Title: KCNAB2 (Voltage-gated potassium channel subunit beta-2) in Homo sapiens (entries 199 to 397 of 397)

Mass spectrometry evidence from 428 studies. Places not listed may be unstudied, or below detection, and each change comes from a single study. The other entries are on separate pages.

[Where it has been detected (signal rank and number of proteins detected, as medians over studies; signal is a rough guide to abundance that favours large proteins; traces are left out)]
  T24 cells | no. 3700 of 7700 (2 studies, 1400 to 5900)
  Merkel cell carcinoma xenograft tumor (Homo sapiens with Mus musculus) | no. 4300 of 11000 (1 study)
  pericytes (Homo sapiens with Severe acute respiratory syndrome coronavirus 2) | no. 3400 of 6500 (1 study)
  ARPE-19 cells | no. 3800 of 8300 (1 study)
  SW480 cells | no. 3800 of 7900 (3 studies, 3400 to 6300)
  skin | no. 2900 of 4700 (1 study)
  head and neck squamous cell carcinoma tumor | no. 4100 of 9200 (1 study)
  dermal fibroblasts | no. 3200 of 5300 (2 studies, 2800 to 3500)
  SK-MEL-2 cells | no. 3500 of 6600 (1 study)
  KYSE-270 cells | no. 4000 of 8300 (1 study)
  HepAD38 cells | no. 2900 of 4400 (1 study)
  ovarian tumor | no. 3700 of 7300 (3 studies, 3600 to 5300)
  double-positive cells | no. 3400 of 5800 (1 study)
  KM12SM cells | no. 3600 of 6700 (1 study)
  TT cells | no. 4000 of 8100 (1 study)
  cerebral organoids | no. 3900 of 7500 (3 studies, 3300 to 4000)
  neural progenitor cells | no. 3400 of 5700 (1 study)
  high-grade glioma | no. 3100 of 4600 (1 study)
  pancreatic tumor | no. 4100 of 8200 (2 studies, 3400 to 4900)
  PANC-1 cells | no. 4200 of 8400 (1 study)
  LM2 cells | no. 4000 of 7400 (1 study)
  A549 cells (Homo sapiens with Influenza A virus) | no. 4300 of 8600 (3 studies, 3200 to 4800)
  neurons | no. 3500 of 5800 (1 study)
  A549 cells | no. 4100 of 7500 (11 studies, middle half 3500 to 4900)
  SK-N-BE(2) cells | no. 3800 of 6600 (2 studies)
  bone marrow plasma cells | no. 3700 of 5900 (1 study)
  glioblastoma cells | no. 4000 of 6800 (2 studies, 3200 to 4700)
  HEK293 Flp-In cells | no. 4500 of 8400 (1 study)
  cervical squamous cell carcinoma cells | no. 3900 of 6300 (1 study)
  U2OS cells | no. 4400 of 8000 (4 studies, 3500 to 4900)
  pancreatic stroma | no. 3600 of 5300 (1 study)
  iPSC-derived neuronal cells | no. 4300 of 7600 (1 study)
  colon organoids | no. 4400 of 7400 (1 study)
  MCF7 cells | no. 4600 of 8200 (4 studies, 3100 to 5000)
  OCI-Ly1 cells | no. 4500 of 7900 (1 study)
  LS180 cells | no. 5400 of 11000 (1 study)
  LPS141 cells | no. 4200 of 6600 (1 study)
  A-498 cells | no. 4500 of 7400 (1 study)
  choroid plexus organoids | no. 4100 of 6300 (1 study)
  MDA-MB-231-LM2 cells | no. 3900 of 5600 (1 study)
  HepG2 cells | no. 4100 of 6200 (3 studies, 3300 to 5700)
  adrenal gland | no. 4100 of 6300 (1 study)
  SU.86.86 cells | no. 4700 of 7900 (1 study)
  SNU-C5 cells | no. 4700 of 8000 (1 study)
  SET-2 cells | no. 4100 of 5900 (1 study)
  SNU-C5 cells (Homo sapiens with Escherichia coli) | no. 5200 of 9100 (1 study)
  COR-L24 cells | no. 5000 of 8500 (1 study)
  thoracic aorta | no. 4500 of 6800 (1 study)
  patient-derived tumoroids | no. 4400 of 6600 (1 study)
  HFFF-TERT fibroblasts (Homo sapiens with human cytomegalovirus) | no. 4700 of 7300 (1 study)
  HEK293 cells | no. 4900 of 8000 (4 studies, 4400 to 6100)
  midbrain organoids | no. 4300 of 6300 (1 study)
  iPSC-derived dopaminergic neurons | no. 5200 of 8800 (1 study)
  HUVEC | no. 5100 of 8500 (3 studies, 2300 to 6200)
  KBM-7 cells | no. 5000 of 7500 (1 study)
  metastatic pancreatic ductal adenocarcinoma tumor | no. 4800 of 7000 (1 study)
  lentoid bodies | no. 5400 of 8700 (1 study)
  brain endothelial cells | no. 5400 of 8500 (1 study)
  lung endothelial cells | no. 5400 of 8500 (1 study)
  A375 cells | no. 5200 of 8000 (2 studies, 5100 to 5400)
  BLM cells | no. 5200 of 7700 (1 study)
  NCI-H1975 cells | no. 5300 of 7900 (1 study)
  induced neurons | no. 5500 of 8700 (2 studies, 5200 to 5800)
  aortic endothelial cells | no. 5500 of 8600 (1 study)
  liver endothelial cells | no. 5500 of 8400 (1 study)
  NCI-H2030 cells | no. 5300 of 7900 (1 study)
  prostate cancer cells | no. 5900 of 9600 (1 study)
  iPSC-derived astrocytes (Homo sapiens with JC polyomavirus) | no. 5300 of 7600 (1 study)
  SH-SY5Y cells | no. 5800 of 9000 (4 studies, 4500 to 6500)
  MDA-MB-468 cells | no. 6400 of 11000 (1 study)
  cardiac endothelial cells | no. 5700 of 8400 (1 study)
  foreskin fibroblasts | no. 6000 of 9000 (1 study)
  embryoid bodies | no. 6200 of 9000 (1 study)
  1321N1 cells | no. 7400 of 11000 (1 study)

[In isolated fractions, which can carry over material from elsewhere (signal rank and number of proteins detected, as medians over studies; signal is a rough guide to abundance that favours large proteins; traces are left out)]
  brain white matter, myelin | no. 120 of 4600 (1 study)
  angular gyrus, sarkosyl-insoluble fraction | no. 410 of 7500 (1 study)
  Brodmann area 39 cortex, sarkosyl-insoluble fraction | no. 170 of 1200 (1 study)
  KE-37 cells, centrosomes | no. 290 of 3000 (1 study)
  angular gyrus, Sarkosyl-soluble fraction | no. 440 of 4000 (1 study)
  PLB-985 cells, extracellular vesicles (Homo sapiens with Aspergillus fumigatus) | no. 340 of 1500 (1 study)
  neutrophils, cytosol | no. 350 of 1500 (1 study)
  brain, extracellular vesicles | no. 450 of 2400 (2 studies, 390 to 510)
  PLB-985 cells, extracellular vesicles | no. 380 of 1500 (1 study)
  HL-60 cells, nucleus | no. 450 of 1900 (1 study)
  primary NK cells, extracellular vesicles | no. 460 of 1700 (1 study)
  white matter, extracellular vesicles | no. 720 of 3500 (1 study)
  Jurkat cells, extracellular vesicles | no. 800 of 4100 (2 studies, 710 to 900)
  cerebral cortex, synaptoneurosomes | no. 980 of 5400 (1 study)
  spinal cord, synaptoneurosomes | no. 1000 of 5500 (1 study)
  metastatic melanoma tissue, extracellular vesicles | no. 1300 of 6000 (1 study)

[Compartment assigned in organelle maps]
  nucleus (UniProt gives cytoplasm and membrane) | U2OS cells

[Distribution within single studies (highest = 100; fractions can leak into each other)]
  haematopoietic and lymphoid cancer cell lines 100, large intestine cancer cell lines 39, skin cancer cell lines 37, kidney cancer cell lines 36, down to autonomic ganglia cancer cell lines 10
  HCC70 cells 100, LCC2 cells 77, HCC1569 cells 71, MCF7 cells 67, down to SK-BR-3 cells 36
  MDA-MB-231 cells 100, MDA-MB-453 cells 96, HCC2157 cells 84, SUM185PE cells 69, down to HCC1599 cells 51
  Kupffer cells 100, hepatic stellate cells 3
  Mono-Mac-6 cells 100, MM6 cells 89, OCI-AML3 cells 88, HL-60 cells 82, down to SET-2 cells 5
  G-361 cells 100, SK-MEL-3 cells 35, A375 cells 29, SK-MEL-1 cells 27, down to SH-4 cells 6
  TALL-104 cells 100, COG-LL-394h cells 79, COG-LL-317 cells 78, P12-ICHIKAWA cells 72, down to 697 cells 18
  TALL-104 cells 100, A3 cells 85, Jurkat cells 84, TANOUE cells 51, down to REH cells 17
  TT cells 100, KYSE-270 cells 88, COR-L24 cells 53, SU.86.86 cells 50
  HUVEC 100, induced pluripotent stem cells 6
  Jurkat cells 100, SK-N-AS cells 8, HEK293T cells 5, CAL-33 cells 3
  stromal vascular fraction 100
  U2OS cells 100, HCT116 cells 54, HEK293T cells 29, RPE1 cells 19
  Jurkat cells 100, A431 cells 25, SK-MEL-2 cells 23, LPS141 cells 10, down to K562 cells 4
  ES-2 cells 100, KURAMOCHI cells 13, CaOV3 cells 12, NIH:OVCAR-3 cells 8
  NOMO-1 cells 100, K562 cells 11, MOLM-16 cells 8

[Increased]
  gefitinib (48 h) vs untreated, both with control siRNA — human A431 epidermoid carcinoma cells — 1.3x (n=3)
  RTCB knockout vs non-targeting control, both pre-treated with interferon alpha — human A549 lung adenocarcinoma cells pre-treated with interferon alpha — 1.9x (n=4)
  SARS-CoV-2 infection vs mock — primary human brain astrocytes cultured from healthy cortical tissue — 2x (n=3)
  HIV-1 and SARS-CoV-2 co-infection vs mock — primary human brain astrocytes cultured from healthy cortical tissue — 1.6x (n=3)
  ancestral SARS-CoV-2 (7 days) vs not infected — human Calu-3 lung adenocarcinoma cells — 1.3x (n=3)
  colorectal adenocarcinoma vs matched benign colonic mucosa — colorectal adenocarcinoma tissue of colorectal cancer patients vs colonic mucosa of colorectal cancer patients — 2.3x (n=15)
  cortical organoids (IDMA medium) vs undifferentiated iPSCs — 10-week cortical organoids differentiated from human induced pluripotent stem cells vs human induced pluripotent stem cells (UCLiOO017-A-1 line) — quantified only in IDMA organoid (n=3)
  cortical organoids (BrainPhys medium) vs undifferentiated iPSCs — 10-week cortical organoids differentiated from human induced pluripotent stem cells vs human induced pluripotent stem cells (UCLiOO017-A-1 line) — quantified only in BrainPhys organoid (n=3)
  covalent PIN1 inhibitor CL41 vs DMSO — cultured human cells — 1.8x (n=2)
  covalent PIN1 inhibitor CL71 vs DMSO — cultured human cells — 1.7x (n=2)
  covalent PIN1 inhibitor CL74 vs DMSO — cultured human cells — 1.5x (n=2)
  embryoid bodies vs iPSCs — embryoid bodies differentiated from human hi12 iPSCs vs human hi12 induced pluripotent stem cells — 1.6x (n=3)
  orthochromatic stage vs polychromatophilic stage — FACS-sorted erythroid cells from in vitro differentiation of human CD34+ hematopoietic stem and progenitor cells — 1.6x (n=4)
  doxycycline-induced EWSR1-FLI1 knockdown vs untreated — human EW-22 Ewing sarcoma cells with doxycycline-inducible EWSR1-FLI1 shRNA — 2.3x (n=3)
  doxycycline-induced EWSR1-FLI1 knockdown vs untreated — human EW-7 Ewing sarcoma cells with doxycycline-inducible EWSR1-FLI1 shRNA — 1.7x (n=3)
  5 µM FRB44 vs untreated — patient-derived GNS166 glioma stem cells cultured as adherent neural stem cell cultures — quantified only in FRB44 (n=4)
  5 µM FRB56 vs untreated — patient-derived GNS166 glioma stem cells cultured as adherent neural stem cell cultures — quantified only in FRB56 (n=4)
  chronic heat stress 39 °C for 4 days vs 37 °C, Hsp90α knockout — human HEK293T cells — 1.5x (n=3)
  chronic heat stress 39 °C for 4 days vs 37 °C, Hsp90β knockout — human HEK293T cells — 2x (n=3)
  Inflachromene (5 days) vs untreated — proliferative early-passage human IMR90 lung fibroblasts — 2.2x (n=3)
  serum starvation (0.01% FBS, 1 day) vs complete medium — proliferative early-passage human IMR90 lung fibroblasts — 2.4x (n=3)
  Ngn2-induced neurons (18 days) vs hiPSCs — human hiPSC-derived Ngn2-induced neurons vs human hiPSCs — 22x (n=2)
  day 8 vs day 0 of neuronal differentiation — H9 human embryonic stem cells differentiating into induced neurons by NGN2 induction — 1.3x (n=2)
  day 10 vs day 0 of neuronal differentiation — H9 human embryonic stem cells differentiating into induced neurons by NGN2 induction — 1.6x (n=2)
  day 7 of neuronal induction vs undifferentiated iPSCs — human iPSC-derived cells carrying doxycycline-inducible NGN2, cultured feeder-free — 11x (n=3)
  day 14 of neuronal induction vs undifferentiated iPSCs — human iPSC-derived cells carrying doxycycline-inducible NGN2, cultured feeder-free — 11x (n=3)
  lymphocyte-rich hepatocellular carcinoma vs adjacent normal tissue — formalin-fixed paraffin-embedded liver tissue from patients with hepatocellular carcinoma — 2.9x (n=13)
  autoimmune hepatitis vs metabolic dysfunction-associated steatotic liver disease — liver tissue of adults — 1.5x (n=15)
  MALAT1 knockdown vs negative control — human LM3 hepatocellular carcinoma cells — quantified only in MALAT1 knockdown (n=3)
  long-term estrogen-deprived (LTED) vs parental, both serum-starved and unstimulated — human MCF7 breast cancer cells — 2.6x (n=3)
  long-term estrogen-deprived (LTED) cells in their own estrogen-free medium vs parental cells in normal medium — human MCF7 breast cancer cells — 3.6x (n=3)
  long-term estrogen deprivation vs parental regular medium — human MCF7 breast cancer cells — 4x (n=3)
  cisplatin-resistant vs cisplatin-sensitive — human MDA-MB-231 triple-negative breast cancer cells — 1.6x (n=3)
  palbociclib (7 days) vs DMSO, in serum-containing medium — human MDA-MB-231 breast cancer cells — 1.6x (n=2)
  palbociclib (7 days) vs DMSO, serum-free medium for the last 24 h — human MDA-MB-231 breast cancer cells — 1.4x (n=3)
  TR-57 (150 nM, 48 h) vs DMSO vehicle — human MDA-MB-231 triple-negative breast cancer cells — 1.6x (n=11)
  COX4I1 sgRNA vs control sgRNA — mitochondria isolated from human MOLM-13 Cas9-expressing leukemia cells — 1.4x (n=3)
  RMC-7977 (168 h) vs DMSO — human PANC-1 pancreatic cancer cells — 1.9x (n=3)
  PC3 prostate cancer cells vs benign RWPE-1 cells, both in MEM — human PC3 prostate cancer cells vs human RWPE-1 benign prostate epithelial cells — 1.9x (n=3)
  compound T (48 h) vs DMSO — human PC3 cells — 1.7x (n=3)
  10 µM TBBPA vs DMSO (8 days) — in vitro differentiated human SGBS adipocytes — 1.7x (n=4)
  differentiation for 10 days vs undifferentiated, wild type — human SH-SY5Y neuroblastoma cells — 2.9x (n=3)
  3D culture vs 2D culture — human SK-HEP-1 hepatocellular carcinoma cells — 1.6x (n=4)
  2 days after wounding vs 1 day after wounding — full-thickness skin biopsies from leg wounds of healthy older adults — 1.8x (n=14)
  7 days after wounding vs 1 day after wounding — full-thickness skin biopsies from leg wounds of healthy older adults — 1.7x (n=14)
  MVA infection (12 h) vs mock-infected (12 h) — PMA-differentiated human THP-1 macrophages — 1.8x (n=2)
  MVA infection with cytosine arabinoside (12 h) vs mock-infected (12 h) — PMA-differentiated human THP-1 macrophages — 1.7x (n=2)
  PMA-differentiated M0 macrophages vs undifferentiated THP-1 monocytes — PMA-differentiated human THP-1 macrophages vs human THP-1 cells — 1.8x (n=3)
  2% DMSO vs N2B27 medium without DMSO — human naive pluripotent stem cells differentiated in 2D culture toward trophectoderm — 2x
  TNF plus Smac mimetic plus IDN-6556 (7 h) vs untreated — culture supernatant of human U937 cells — 1.7x (n=4)
  reconditioning with whole blood vs decellularized — tissue-engineered human veins — 1.3x (n=15)

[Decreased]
  22Rv1 prostate cancer cells vs benign RWPE-1 cells, both in MEM — human 22Rv1 prostate cancer cells vs human RWPE-1 benign prostate epithelial cells — 2.4x (n=3)
  CR-1-31-B (10 nM, 36 h) vs DMSO — human A375 melanoma cells — quantified only in A375 DMSO (n=4)
  EBV infection (2 days) vs uninfected — primary B cells isolated from human peripheral blood and cultured — 1.4x (n=3)
  EBV infection (4 days) vs uninfected — primary B cells isolated from human peripheral blood and cultured — 1.4x (n=3)
  RS-35d (20 µM, 24 h) vs DMSO vehicle — human BxPC-3 pancreatic ductal adenocarcinoma cells — 2.3x (n=3)
  development group (neonates and infants) vs children and adults — brain microvessels isolated from post-mortem human cortex — 6.5x (n=10)
  conversion into adipocyte-like cells vs non-converted fibroblasts — normal human dermal fibroblasts cultured in vitro — 15x (n=6)
  TGFB1 (10 ng/mL, 48 h) vs untreated — human HCCLM3 hepatocellular carcinoma cells — 1.7x (n=3)
  CB039 (24 h) vs DMSO — human HCT-116 colon cancer cells — 1.6x (n=4)
  FLAG-UPF3A overexpression vs wild type — human HEK293 cells — quantified only in wild type (n=4)
  PNPLA3-I148M vs wild-type PNPLA3 — human Hep3B hepatoma cells with endogenous PNPLA3 (HiBiT-tagged) — 1.3x (n=8)
  day 1 vs day 0 of neuronal differentiation — H9 human embryonic stem cells differentiating into induced neurons by NGN2 induction — 1.4x (n=2)
  lesional psoriasis skin vs healthy control skin — laser-microdissected inner epidermis (excluding stratum corneum) of human skin biopsies — 2x (n=8)
  chronic BRAF-inhibitor resistant vs parental, both DMSO-treated — human K029A melanoma cells — 11x (n=3)
  hepatocellular carcinoma vs intrahepatic cholangiocarcinoma on normal liver — fresh-frozen tumour tissue from patients with liver or bile duct cancers — 10x (n=6)
  25% cell-free amniotic fluid vs none, both with TGFb — human LX2 hepatic stellate cells — 1.6x (n=3)
  WEHI-092 (6 h) vs DMSO — human MDA-MB-231 breast cancer cells — 1.7x (n=5)
  sotorasib (5 days) vs DMSO — human pancreatic ductal adenocarcinoma cells — 1.5x (n=3)
  rosiglitazone vs DMSO (8 days) — in vitro differentiated human SGBS adipocytes — 1.7x (n=3)
  primary ciliary dyskinesia vs cystic fibrosis before therapy — sputum of adults and adolescents — 1.8x (n=29)
  ELX/TEZ/IVA treatment vs baseline before treatment — sputum of people with cystic fibrosis — 1.9x (n=23)
  MZ1-resistant vs parental — human SUM159 breast cancer cells — 1.7x (n=4)
  oxaliplatin vs untreated, both with OGT knockdown — human SW620 colorectal cancer cells — quantified only in siOGT (n=3)
  chronic vs acute stimulation at day 8 — in vitro stimulated primary human T cells — 2x (n=3)
  semantic dementia vs non-demented controls — laser-microdissected grey matter of temporal cortex from human post-mortem brain — 1.6x (n=22)
  TBXT-inhibiting DARPin D4 vs control DARPin E3_5, both with non-targeting sgRNA — human UM-Chor1 chordoma cells expressing Cas9 — 2.9x (n=3)
  TBXT-inhibiting DARPin D4 vs control DARPin E3_5, both with IGFBP3 knockout — human UM-Chor1 chordoma cells expressing Cas9 — 2x (n=3)

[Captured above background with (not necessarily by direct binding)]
  nucleosome pull-down vs empty beads — streptavidin-bead pull-downs from human HEK293T cell lysate — quantified only in nucleosome (n=3)
  chromatosome (unmodified H1.2) pull-down vs empty beads — streptavidin-bead pull-downs from human HEK293T cell lysate — quantified only in chromatosome unmodified (n=3)
  TLR7 probe vs IgG control — streptavidin pull-downs of cell-surface proximity-labelled human MEL562 melanoma cells — quantified only in TLR7 probe (n=3)
  poly(I:C) vs poly(C) — nucleic acid affinity pull-downs from lysates of human THP-1 cells — 5.6x (n=4)

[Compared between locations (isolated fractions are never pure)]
  density fraction 8 vs fraction 1 — extracellular vesicles isolated by density gradient from postmortem brain tissue of individuals with Alzheimer's disease — 1.8x lower (n=5)
  CD8+ T cells vs B cells — Homo sapiens — 3.3x higher (n=4)
  exomeres vs extracellular vesicle pellet, 2D culture — conditioned medium of human DiFi colorectal cancer cells — 11x higher (n=3)
  FOXJ1-positive vs FOXJ1-negative epithelium — laser-microdissected epithelial cells from human fallopian tube lesions and high-grade serous carcinoma — 2.9x higher (n=25)
  HUVECs vs iPSCs — Homo sapiens — 17x higher (n=3)
  purified myelin vs white matter homogenate — Homo sapiens white matter — 4.5x higher (n=2)

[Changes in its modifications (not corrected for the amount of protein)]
  S9 phosphorylation (Q13303): RICTOR shRNA vs scrambled shRNA, both not irradiated — human ACHN kidney cancer cells with RICTOR shRNA vs human ACHN kidney cancer cells with scrambled shRNA — 2.6x lower (n=4)
  S9 phosphorylation (Q13303): 30 min anti-IgM stimulation vs unstimulated, both with DMSO solvent — human BL-2 Burkitt lymphoma cells — 1.4x lower (n=2)
  S9 phosphorylation (Q13303): 8 days vs 0 min of differentiation — human pluripotent stem cells differentiating into cerebral organoids — 1.7x higher (n=4)
  Y25 phosphotyrosine (Q13303): BTK L528W vs wild-type BTK, both DMSO-treated — human TMD8 lymphoma cells expressing BTK — 1.6x lower (n=2)